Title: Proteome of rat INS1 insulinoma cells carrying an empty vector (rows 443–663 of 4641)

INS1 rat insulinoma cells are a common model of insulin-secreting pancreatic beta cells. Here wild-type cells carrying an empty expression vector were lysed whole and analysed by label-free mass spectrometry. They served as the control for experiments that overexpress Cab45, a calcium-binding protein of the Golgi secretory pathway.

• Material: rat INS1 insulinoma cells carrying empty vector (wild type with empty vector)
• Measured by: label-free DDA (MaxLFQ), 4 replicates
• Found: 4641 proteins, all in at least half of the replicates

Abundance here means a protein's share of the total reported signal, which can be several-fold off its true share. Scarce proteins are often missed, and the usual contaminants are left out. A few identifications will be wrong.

• Eif3i [B0BNA7] [440 ppm]
• Eif4h [Q5XI72] [430 ppm]
• Nars1 [F1LPV0] [430 ppm]
• Ssb [P38656] [430 ppm]
• Pdlim1 [P52944] [430 ppm]
• Capza1 [B2GUZ5] [430 ppm]
• Rab11b [O35509] [430 ppm]
• Fkbp4 [Q9QVC8] [420 ppm]
• Atox1 [Q9WUC4] [420 ppm]
• Ndufs1 [Q66HF1] [420 ppm]
• Erp44 [Q5VLR5] [420 ppm]
• Hars1 [Q4QQV4] [420 ppm]
• Lman2 [B0BNG3] [420 ppm]
• Pc [P52873] [420 ppm]
• Mcm4 [G3V681] [410 ppm]
• Tars1 [Q5XHY5] [410 ppm]
• Pdcd6ip [A0A140TAA4] [410 ppm]
• Dctn2 [Q6AYH5] [410 ppm]
• Ezr [P31977] [410 ppm]
• Usp5 [D3ZVQ0] [410 ppm]
• Acadvl [P45953] [410 ppm]
• Top2a [A0A0G2JWP8] [410 ppm]
• Psmc5 [P62198] [400 ppm]
• Sf3b2 [D3ZMS1] [400 ppm]
• Vps35 [G3V8A5] [400 ppm]
• Dbi [P11030] [400 ppm]
• Eif3c [B5DFC8] [400 ppm]
• Nop56 [Q4KLK7] [400 ppm]
• Dpp3 [O55096] [400 ppm]
• Aldh7a1 [Q64057] [400 ppm]
• Psmc6 [G3V6W6] [400 ppm]
• Paics [P51583] [400 ppm]
• Pak2 [Q64303] [400 ppm]
• Arhgap1 [D4A6C5] [400 ppm]
• Eif3g [Q5RK09] [390 ppm]
• Srm [Q99MI5] [390 ppm]
• Copb1 [P23514] [390 ppm]
• Csnk2a1 [P19139] [390 ppm]
• Hnrnpd [Q9JJ54] [390 ppm]
• Suox [G3V6R5] [390 ppm]
• Cdc42 [Q8CFN2] [390 ppm]
• Strap [Q5XIG8] [390 ppm]
• Pycr2 [Q6AY23] [390 ppm]
• Smc3 [P97690] [390 ppm]
• Rpn2 [P25235] [390 ppm]
• Cyb5b [P04166] [390 ppm]
• Vgf [P20156] [390 ppm]
• Pgd [P85968] [380 ppm]
• Iars1 [F1LS86] [380 ppm]
• Caprin1 [Q5M9G3] [380 ppm]
• Psmd7 [D4AEH3] [380 ppm]
• Khdrbs1 [Q91V33] [380 ppm]
• Ccdc47 [Q5U2X6] [370 ppm]
• Dnaja1 [P63036] [370 ppm]
• Mcm6 [A9CMB8] [370 ppm]
• Mcm2 [D3ZP96] [370 ppm]
• Sec23b [D3ZCT7] [370 ppm]
• Psma1 [P18420] [370 ppm]
• Muc13 [P97881] [370 ppm]
• Psat1 [A0A0G2K931] [370 ppm]
• Psmd3 [Q5U2S7] [370 ppm]
• Rps6ka1 [Q63531] [360 ppm]
• Snrpd2 [B5DES0] [360 ppm]
• Rpl28 [P17702] [360 ppm]
• Rps28 [P62859] [360 ppm]
• Csde1 [P18395] [360 ppm]
• Acaca [P11497] [360 ppm]
• Glo1 [Q6P7Q4] [360 ppm]
• Cbx5 [B2RYU7] [360 ppm]
• U2af2 [F2Z3T9] [360 ppm]
• Impdh2 [E9PU28] [360 ppm]
• Psma2 [P17220] [360 ppm]
• Pitpna [P16446] [360 ppm]
• Capzb [Q5XI32] [350 ppm]
• Ptprn2 [Q63475] [350 ppm]
• Sec22b [Q4KM74] [350 ppm]
• Scp2 [P11915] [350 ppm]
• Tmem109 [Q6AYQ4] [350 ppm]
• Mvp [A0A140TAE0] [350 ppm]
• Eif3j [A0JPM9] [350 ppm]
• Tpr [F1MA98] [350 ppm]
• Dctn1 [P28023] [350 ppm]
• Atp2b1 [P11505] [350 ppm]
• Sphkap [A0A0G2K3J4] [350 ppm]
• Idh3a [Q99NA5] [350 ppm]
• Rpl18a [P62718] [340 ppm]
• Snrnp70 [B2RZ74] [340 ppm]
• Psmd13 [B0BN93] [340 ppm]
• Psmd6 [Q6PCT9] [340 ppm]
• Sytl4 [Q8VHQ7] [340 ppm]
• Rbmx [Q4V898] [340 ppm]
• Cox6c2 [P11951] [340 ppm]
• Stmn1 [P13668] [340 ppm]
• Cad [D4A8A0] [340 ppm]
• Eif4b [Q5RKG9] [340 ppm]
• Hist3h2bb [D3ZNZ9] [340 ppm]
• Pck2 [F1LQJ7] [340 ppm]
• Hsd17b4 [P97852] [340 ppm]
• Nolc1 [P41777] [340 ppm]
• Tuba1a/Tuba3a [P68370] [340 ppm]
• Eloc [P83941] [340 ppm]
• Psmb1 [P18421] [340 ppm]
• Cox6b1 [D3ZSB0] [330 ppm]
• Cyb5r3 [P20070] [330 ppm]
• Prkaca [P27791] [330 ppm]
• Cnbp [P62634] [330 ppm]
• Gba [B2RYC9] [330 ppm]
• Uqcrc1 [Q68FY0] [330 ppm]
• Aprt [P36972] [330 ppm]
• Cdc5l [O08837] [330 ppm]
• Ola1 [A0JPJ7] [330 ppm]
• Ampd2 [Q02356] [330 ppm]
• Copb2 [O35142] [330 ppm]
• Eif2s3/Eif2s3y [P81795] [330 ppm]
• Pdap1 [Q62785] [330 ppm]
• Fth1 [P19132] [330 ppm]
• Api5 [B1WC49] [330 ppm]
• Cndp2 [Q6Q0N1] [330 ppm]
• Metap2 [P38062] [320 ppm]
• Psma6 [P60901] [320 ppm]
• Xpnpep1 [O54975] [320 ppm]
• Cttn [D3ZGE6] [320 ppm]
• Gnb1 [P54311] [320 ppm]
• Rps23 [P62268] [320 ppm]
• Tmed10 [Q63584] [320 ppm]
• Ppp2cb [P62716] [320 ppm]
• Lman1 [A0A0G2JXC1] [320 ppm]
• Tfg [Q4R1A4] [320 ppm]
• Smc1a [Q9Z1M9] [320 ppm]
• Fam120a [D4AB03] [320 ppm]
• Uqcrc2 [P32551] [320 ppm]
• Srrm2 [A0A0G2K2M9] [320 ppm]
• Tubb4a [B4F7C2] [320 ppm]
• Pfkp [P47860] [320 ppm]
• Pitrm1 [A0A0G2K6D5] [320 ppm]
• Psma3 [P18422] [310 ppm]
• Nop58 [Q9QZ86] [310 ppm]
• Wars1 [Q6P7B0] [310 ppm]
• Ranbp2 [M0R3M4] [310 ppm]
• Rpl32 [P62912] [310 ppm]
• Dbn1 [Q07266] [310 ppm]
• Vapb [Q9Z269] [310 ppm]
• Ndufa4 [B2RZD6] [310 ppm]
• Atp6v1e1 [Q6PCU2] [310 ppm]
• Cdk1 [P39951] [310 ppm]
• Mt-co2 [P00406] [310 ppm]
• Tsn [Q71SY3] [310 ppm]
• Nsun2 [D4A3S8] [310 ppm]
• Plpbp [D3ZCA0] [310 ppm]
• Ipo7 [D4AE96] [310 ppm]
• Hdgf [Q8VHK7] [310 ppm]
• Rtn3 [Q6RJR6] [310 ppm]
• Macf1 [D3ZHV2] [300 ppm]
• Ddb1 [Q9ESW0] [300 ppm]
• Eif3f [D4AC36] [300 ppm]
• Safb [O88453] [300 ppm]
• Gnai2 [P04897] [300 ppm]
• Eif2s1 [P68101] [300 ppm]
• Sub1 [Q63396] [300 ppm]
• Psmc3 [Q63569] [300 ppm]
• Etfa [P13803] [300 ppm]
• Alyref [D3ZXH7] [300 ppm]
• Fubp1 [Q32PX7] [300 ppm]
• Atxn10 [Q9ER24] [300 ppm]
• Fen1 [Q5XIP6] [300 ppm]
• Atad3a [Q3KRE0] [300 ppm]
• Aco1 [Q63270] [300 ppm]
• Psmd12 [Q5XIC6] [300 ppm]
• Ddt [P80254] [300 ppm]
• Rps26 [P62856] [300 ppm]
• Acaa1a/Acaa1b [P21775] [300 ppm]
• Sae1 [Q6AXQ0] [300 ppm]
• Ilf2 [Q7TP98] [300 ppm]
• Rpl14 [Q63507] [300 ppm]
• Me2 [D3ZJH9] [290 ppm]
• Larp1 [F1M062] [290 ppm]
• Cisd1 [B0K020] [290 ppm]
• Rbm14 [M0R9Q1] [290 ppm]
• A0A0G2JY07 [290 ppm]
• Metap1 [D3ZE72] [290 ppm]
• Scg3 [P47868] [290 ppm]
• Nudc [Q63525] [290 ppm]
• Hnrnph2 [Q6AY09] [290 ppm]
• Atp5f1d [P35434] [290 ppm]
• Gtf2i [Q5U2Y1] [290 ppm]
• Pfkm [P47858] [290 ppm]
• Oxct1 [B2GV06] [290 ppm]
• Eif4a3 [Q3B8Q2] [290 ppm]
• Baz1b [G3V661] [280 ppm]
• Myef2 [D4AEI5] [280 ppm]
• Ubxn1 [Q499N6] [280 ppm]
• Eif4e [P63074] [280 ppm]
• Rbbp4 [D4A250] [280 ppm]
• Prep [O70196] [280 ppm]
• Arpc2 [P85970] [280 ppm]
• Akr1b1 [P07943] [280 ppm]
• Rnpep [O09175] [280 ppm]
• Ipo9 [D4A857] [280 ppm]
• Srrt [M0R7E6] [280 ppm]
• Atp6v1c1 [Q5FVI6] [280 ppm]
• Idi1 [O35760] [270 ppm]
• Atp2a3 [P18596] [270 ppm]
• Dst [D3ZC56] [270 ppm]
• Snrpd3 [M0R907] [270 ppm]
• Atp6v0a1 [P25286] [270 ppm]
• Bag6 [Q6MG49] [270 ppm]
• Psme2 [Q63798] [270 ppm]
• Gclc [P19468] [270 ppm]
• Rbm39 [Q5BJP4] [270 ppm]
• Rpl9 [P17077] [270 ppm]
• Cpt2 [P18886] [270 ppm]
• Nnt [Q5BJZ3] [270 ppm]
• Tcerg1 [D3ZTL0] [270 ppm]
• Ndufv1 [Q5XIH3] [270 ppm]
• Lamp1 [P14562] [270 ppm]
• Carhsp1 [Q9WU49] [270 ppm]
• Acadm [P08503] [260 ppm]
• Arcn1 [Q66H80] [260 ppm]
• Dnaja2 [O35824] [260 ppm]
• Mapt [P19332] [260 ppm]
• Bclaf1 [B1WC16] [260 ppm]